HNRNPUL1 HNRNPUL1 protein in Bos taurus [A4FUC2]

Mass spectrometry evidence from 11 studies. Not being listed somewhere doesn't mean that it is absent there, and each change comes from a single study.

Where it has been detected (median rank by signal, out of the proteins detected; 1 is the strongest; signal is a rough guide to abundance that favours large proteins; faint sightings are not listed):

- testis | #1100 of 4400 (1 study)
- rumen epithelium | #1000 of 3000 (1 study)
- anterior pituitary | #1300 of 3800 (1 study)
- submandibular gland | #1300 of 3100 (1 study)
- cumulus cells | #1100 of 2100 (1 study)
- corpus luteum | #1000 of 1700 (1 study)
- arcuate nucleus | #1800 of 4300 (1 study)
- myoblasts | #2000 of 4800 (1 study)
- granulosa cells | #1800 of 4100 (1 study)
- MDBK cells | #1800 of 3100 (1 study)
- MDBK cells (Bos taurus with Caprine alphaherpesvirus 1) | #1900 of 3100 (1 study)
- kidney | #2700 of 5200 (1 study)

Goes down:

- corpus luteum of German Fleckvieh dairy cows; pregnancy month >7 vs month 1-2: 1.6-fold (n=8)